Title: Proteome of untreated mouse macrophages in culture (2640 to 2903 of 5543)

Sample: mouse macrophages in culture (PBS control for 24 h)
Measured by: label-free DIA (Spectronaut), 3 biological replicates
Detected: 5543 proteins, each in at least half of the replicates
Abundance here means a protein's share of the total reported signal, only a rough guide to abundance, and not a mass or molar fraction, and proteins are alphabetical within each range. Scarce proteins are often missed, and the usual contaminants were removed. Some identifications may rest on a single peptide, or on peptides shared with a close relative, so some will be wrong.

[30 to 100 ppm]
ATP-binding cassette sub-family A member 6 (Abca6); ATP-binding cassette sub-family F member 3 (Abcf3); Short/branched chain specific acyl-CoA dehydrogenase, mitochondrial (Acadsb); Arf-GAP with coiled-coil, ANK repeat and PH domain-containing protein 2 (Acap2); Actin-related protein 10 (Actr10); Delta-aminolevulinic acid dehydratase (Alad); UDP-N-acetylglucosamine transferase subunit ALG14 (Alg14); AP-3 complex subunit mu-2 (Ap3m2); MICOS complex subunit Mic27 (Apool); AT-rich interactive domain-containing protein 1A (Arid1a); Armadillo repeat-containing protein 1 (Armc1); Activating signal cointegrator 1 complex subunit 2 (Ascc2); ATP synthase F(0) complex subunit g, mitochondrial (Atp5mg); Bcl-2-like protein 13 (Bcl2l13); Dual E2 ubiquitin-conjugating enzyme/E3 ubiquitin-protein ligase BIRC6 (Birc6); 3'(2'),5'-bisphosphate nucleotidase 1 (Bpnt1); Complement C1q subcomponent subunit A (C1qa); Carbonyl reductase [NADPH] 1 (Cbr1).
Mitochondrial potassium channel (Ccdc51); Serine/threonine-protein kinase MRCK beta (Cdc42bpb); Ceramide transfer protein (Cert1); MICOS complex subunit Mic25 (Chchd6); Cyclin-dependent kinases regulatory subunit 2 (Cks2); ATP-dependent clpX-like chaperone, mitochondrial (Clpx); CCR4-NOT transcription complex subunit 9 (Cnot9); Cytochrome c oxidase assembly factor 7 (Coa7); Conserved oligomeric Golgi complex subunit 2 (Cog2); Conserved oligomeric Golgi complex subunit 5 (Cog5); Conserved oligomeric Golgi complex subunit 7 (Cog7); COP9 signalosome complex subunit 6 (Cops6); Ubiquinone biosynthesis monooxygenase COQ6, mitochondrial (Coq6); Cleavage stimulation factor subunit 3 (Cstf3); Carboxy-terminal domain RNA polymerase II polypeptide A small phosphatase 1 (Ctdsp1); Cullin-4A (Cul4a); Dynactin subunit 6 (Dctn6); Peroxisomal 2,4-dienoyl-CoA reductase [(3E)-enoyl-CoA-producing] (Decr2).
DENN domain-containing protein 10 (Dennd10); DNA (cytosine-5)-methyltransferase 3A (Dnmt3a); Dynein light chain Tctex-type 1 (Dynlt1); Enhancer of mRNA-decapping protein 3 (Edc3); Protein EFR3 homolog A (Efr3a); Eukaryotic translation initiation factor 1A (Eif1a); Eukaryotic translation initiation factor 4 gamma 3 (Eif4g3); Enolase-phosphatase E1 (Enoph1); Ena/VASP-like protein (Evl); Exosome complex component RRP45 (Exosc9); Fatty acid-binding protein, heart (Fabp3); Constitutive coactivator of PPAR-gamma-like protein 2 (Fam120c); Filamin-binding LIM protein 1 (Fblim1); Fibronectin type-III domain-containing protein 3A (Fndc3a); Tissue alpha-L-fucosidase (Fuca1); Large ribosomal subunit protein mL64 (Gadd45gip1); Glutamyl-tRNA(Gln) amidotransferase subunit B, mitochondrial (Gatb); GRIP and coiled-coil domain-containing protein 2 (Gcc2).
Lysophospholipase D GDPD1 (Gdpd1); Growth hormone-inducible transmembrane protein (Ghitm); GRB10-interacting GYF protein 1 (Gigyf1); PDZ domain-containing protein GIPC1 (Gipc1); Mannose-1-phosphate guanylyltransferase regulatory subunit alpha (Gmppa); Glycogen synthase kinase-3 beta (Gsk3b); HCLS1-associated protein X-1 (Hax1); Haloacid dehalogenase-like hydrolase domain-containing protein 2 (Hdhd2); E3 ubiquitin-protein ligase HERC2 (Herc2); Interferon-activable protein 205-A (Ifi205a); Inhibitor of nuclear factor kappa-B kinase subunit beta (Ikbkb); Iron-sulfur cluster assembly 2 homolog, mitochondrial (Isca2); Alpha-ketoglutarate dehydrogenase component 4 (Kgd4); Kinesin light chain 2 (Klc2); Importin subunit alpha-3 (Kpna4); Importin subunit alpha-7 (Kpna6); Ribosomal biogenesis protein LAS1L (Las1l); Leucine-rich repeat-containing protein 25 (Lrrc25).
Protein MAK16 homolog (Mak16); Mannosyl-oligosaccharide 1,2-alpha-mannosidase IA (Man1a1); Alpha-mannosidase 2C1 (Man2c1); Dual specificity mitogen-activated protein kinase kinase 2 (Map2k2); Methylmalonyl-CoA epimerase, mitochondrial (Mcee); Mitochondrial fission factor (Mff); Transport and Golgi organization protein 1 homolog (Mia3); Multiple inositol polyphosphate phosphatase 1 (Minpp1); Large ribosomal subunit protein uL15m (Mrpl15); Large ribosomal subunit protein bL17m (Mrpl17); Large ribosomal subunit protein uL22m (Mrpl22); Large ribosomal subunit protein uL29m (Mrpl47); Small ribosomal subunit protein uS2m (Mrps2); Small ribosomal subunit protein uS7m (Mrps7); NADH dehydrogenase [ubiquinone] 1 alpha subcomplex assembly factor 2 (Ndufaf2); NADH dehydrogenase [ubiquinone] 1 beta subcomplex subunit 4 (Ndufb4); Sialidase-1 (Neu1); Nucleolar protein 11 (Nol11).
Nitric oxide synthase-interacting protein (Nosip); Probable aminopeptidase NPEPL1 (Npepl1); Phosphofurin acidic cluster sorting protein 1 (Pacs1); Peroxisomal N(1)-acetyl-spermine/spermidine oxidase (Paox); Propionyl-CoA carboxylase alpha chain, mitochondrial (Pcca); GPI-anchor transamidase component PIGT (Pigt); DNA polymerase beta (Polb); Protein phosphatase 1 regulatory subunit 12C (Ppp1r12c); Protein phosphatase 1 regulatory subunit 14B (Ppp1r14b); Serine/threonine-protein phosphatase 2A 56 kDa regulatory subunit alpha isoform (Ppp2r5a); cAMP-dependent protein kinase type II-alpha regulatory subunit (Prkar2a); Vitamin K-dependent protein C (Proc); Proteasome subunit beta type-9 (Psmb9); Proline-serine-threonine phosphatase-interacting protein 1 (Pstpip1); Tyrosine-protein phosphatase non-receptor type 12 (Ptpn12); Pumilio homolog 3 (Pum3); Partner of Y14 and mago (Pym1); Protein C19orf12 homolog (Q8WUR0).
Guanine nucleotide exchange factor for Rab-3A (Rab3il1); Guanine nucleotide exchange factor MSS4 (Rabif); Rab-like protein 6 (Rabl6); mRNA cap guanine-N(7) methyltransferase (Rnmt); U3 small nucleolar RNA-interacting protein 2 (Rrp9); Ribosome maturation protein SBDS (Sbds); Protein sel-1 homolog 1 (Sel1l); Methanethiol oxidase (Selenbp1); SH3 domain-binding glutamic acid-rich-like protein 2 (Sh3bgrl2); Endophilin-B2 (Sh3glb2); Solute carrier family 15 member 3 (Slc15a3); Equilibrative nucleoside transporter 1 (Slc29a1); Sodium bicarbonate cotransporter 3 (Slc4a7); Survival of motor neuron-related-splicing factor 30 (Smndc1); Sorting nexin-27 (Snx27); Sorting nexin-30 (Snx30); Signal recognition particle 19 kDa protein (Srp19); Sulfiredoxin-1 (Srxn1).
Signal transducing adapter molecule 2 (Stam2); Signal transducer and activator of transcription 2 (Stat2); Tapasin-related protein (Tapbpl); TBC1 domain family member 17 (Tbc1d17); Tubulin-specific chaperone E (Tbce); Tuftelin-interacting protein 11 (Tfip11); THO complex subunit 5 homolog (Thoc5); Mitochondrial import inner membrane translocase subunit Tim10 (Timm10); Transmembrane protein 245 (Tmem245); Trafficking protein particle complex subunit 12 (Trappc12); Cdc42-interacting protein 4 (Trip10); tRNA (guanine(37)-N(1))-methyltransferase (Trmt5); Thioredoxin domain-containing protein 9 (Txndc9); Ubiquitin-conjugating enzyme E2 A (Ube2a); Ubiquitin-conjugating enzyme E2 variant 1 (Ube2v1); Vesicle-associated membrane protein 7 (Vamp7); von Hippel-Lindau disease tumor suppressor (Vhl); Vitamin K epoxide reductase complex subunit 1 (Vkorc1).
Vacuolar protein sorting-associated protein 41 homolog (Vps41); Vesicle transport through interaction with t-SNAREs homolog 1A (Vti1a); WD repeat-containing protein 7 (Wdr7); Zinc finger CCCH domain-containing protein 4 (Zc3h4); Zinc finger RNA-binding protein (Zfr); Zinc finger protein ZPR1 (Zpr1).

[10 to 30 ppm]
Phospholipid-transporting ATPase ABCA1 (Abca1); Activity-dependent neuroprotector homeobox protein (Adnp); Protein argonaute-1 (Ago1); Ferroptosis suppressor protein 1 (Aifm2); Proline-rich AKT1 substrate 1 (Akt1s1); Aldehyde dehydrogenase, cytosolic 1 (Aldh1a7); Delta-1-pyrroline-5-carboxylate dehydrogenase, mitochondrial (Aldh4a1); Alpha-aminoadipic semialdehyde dehydrogenase (Aldh7a1); Brefeldin A-inhibited guanine nucleotide-exchange protein 1 (Arfgef1); Rho GTPase-activating protein 18 (Arhgap18); E3 ubiquitin-protein ligase ARIH1 (Arih1); Cysteine protease ATG4B (Atg4b); D-beta-hydroxybutyrate dehydrogenase, mitochondrial (Bdh1); Protein bicaudal D homolog 2 (Bicd2); Biogenesis of lysosome-related organelles complex 1 subunit 1 (Bloc1s1); Biogenesis of lysosome-related organelles complex 1 subunit 4 (Bloc1s4); Vesicle transport protein SEC20 (Bnip1); Lys-63-specific deubiquitinase BRCC36 (Brcc3); Coiled-coil and C2 domain-containing protein 1A (Cc2d1a); Coiled-coil domain-containing protein 93 (Ccdc93); Coiled-coil-helix-coiled-coil-helix domain-containing protein 5 (Chchd5); Probable cytosolic iron-sulfur protein assembly protein CIAO1 (Ciao1); Cap-specific mRNA (nucleoside-2'-O-)-methyltransferase 1 (Cmtr1); Conserved oligomeric Golgi complex subunit 6 (Cog6); RNA polymerase II subunit A C-terminal domain phosphatase (Ctdp1); Dynactin subunit 5 (Dctn5); DnaJ homolog subfamily C member 9 (Dnajc9).
Dedicator of cytokinesis protein 11 (Dock11); Dedicator of cytokinesis protein 5 (Dock5); Elongation factor-like GTPase 1 (Efl1); Translation initiation factor eIF2B subunit epsilon (Eif2b5); Elongator complex protein 3 (Elp3); Erlin-1 (Erlin1); Exocyst complex component 1 (Exoc1); Exosome complex component MTR3 (Exosc6); Acyl-CoA 6-desaturase (Fads2); Protein FAM114A2 (Fam114a2); Mitochondrial fission 1 protein (Fis1); FUN14 domain-containing protein 2 (Fundc2); Polypeptide N-acetylgalactosaminyltransferase 1 (Galnt1); Transcriptional repressor p66-beta (Gatad2b); Golgin subfamily A member 4 (Golga4); Glutathione synthetase (Gss); Interferon-induced very large GTPase 1 (Gvin1); Histone PARylation factor 1 (Hpf1); Phosphatidylinositide phosphatase SAC2 (Inpp5f); Integrator complex subunit 3 (Ints3); Uncharacterized protein KIAA2013 (Kiaa2013); Laminin subunit alpha-3 (Lama3); Low-density lipoprotein receptor (Ldlr); Leucine-rich repeat-containing protein 58 (Lrrc58); Leucine-rich repeat flightless-interacting protein 2 (Lrrfip2); Multiple coagulation factor deficiency protein 2 homolog (Mcfd2); Induced myeloid leukemia cell differentiation protein Mcl-1 homolog (Mcl1).
Large ribosomal subunit protein uL14m (Mrpl14); Large ribosomal subunit protein mL39 (Mrpl39); Large ribosomal subunit protein mL41 (Mrpl41); Large ribosomal subunit protein mL62 (Mrpl58); Large ribosomal subunit protein bL9m (Mrpl9); Small ribosomal subunit protein uS3m (Mrps24); Serine/threonine-protein kinase mTOR (Mtor); N-alpha-acetyltransferase 20 (Naa20); N-acylethanolamine-hydrolyzing acid amidase (Naaa); NEDD8-activating enzyme E1 regulatory subunit (Nae1); Nuclear cap-binding protein subunit 3 (Ncbp3); Nuclear distribution protein nudE homolog 1 (Nde1); NADH dehydrogenase [ubiquinone] 1 alpha subcomplex subunit 6 (Ndufa6); NADH dehydrogenase [ubiquinone] 1 beta subcomplex subunit 2, mitochondrial (Ndufb2); Omega-amidase NIT2 (Nit2); Uridine diphosphate glucose pyrophosphatase NUDT14 (Nudt14); FMR1-interacting protein NUFIP2 (Nufip2); Oxysterol-binding protein-related protein 9 (Osbpl9); Deubiquitinase OTUD6B (Otud6b); 28 kDa heat- and acid-stable phosphoprotein (Pdap1); PDZ and LIM domain protein 7 (Pdlim7); 1-phosphatidylinositol 4,5-bisphosphate phosphodiesterase beta-1 (Plcb1); Phospholipid scramblase 3 (Plscr3); DNA polymerase delta catalytic subunit (Pold1); Polymerase delta-interacting protein 2 (Poldip2); Proteasome assembly chaperone 2 (Psmg2); Phosphatidylglycerophosphatase and protein-tyrosine phosphatase 1 (Ptpmt1).
Pumilio homolog 2 (Pum2); PX domain-containing protein kinase-like protein (Pxk); Pyrroline-5-carboxylate reductase 2 (Pycr2); Ester hydrolase C11orf54 homolog (Q91V76); Rab GTPase-binding effector protein 2 (Rabep2); Ran-binding protein 10 (Ranbp10); GTP-binding protein Rheb (Rheb); Reactive oxygen species modulator 1 (Romo1); RWD domain-containing protein 1 (Rwdd1); SAM and SH3 domain-containing protein 1 (Sash1); 45 kDa calcium-binding protein (Sdf4); Ethanolaminephosphotransferase 1 (Selenoi); Nucleotide exchange factor SIL1 (Sil1); Sorbitol dehydrogenase (Sord); Sortilin (Sort1); Spectrin alpha chain, erythrocytic 1 (Spta1); Striatin-3 (Strn3); Striatin-4 (Strn4); Transcription elongation factor SPT4-A (Supt4h1a/Supt4h1b); Translational activator of cytochrome c oxidase 1 (Taco1); Serine/threonine-protein kinase TAO1 (Taok1); TBC1 domain family member 5 (Tbc1d5); Tubulin-specific chaperone C (Tbcc); Serine/threonine-protein kinase TBK1 (Tbk1); Protein O-mannosyl-transferase TMTC3 (Tmtc3); Trafficking protein particle complex subunit 11 (Trappc11); Alpha-taxilin (Txlna).
Ubiquitin-conjugating enzyme E2 C (Ube2c); Ubiquitin-like protein 7 (Ubl7); Ubiquilin-4 (Ubqln4); Spermatogenesis-defective protein 39 homolog (Vipas39); Vacuolar protein sorting-associated protein 53 homolog (Vps53); WD repeat and HMG-box DNA-binding protein 1 (Wdhd1).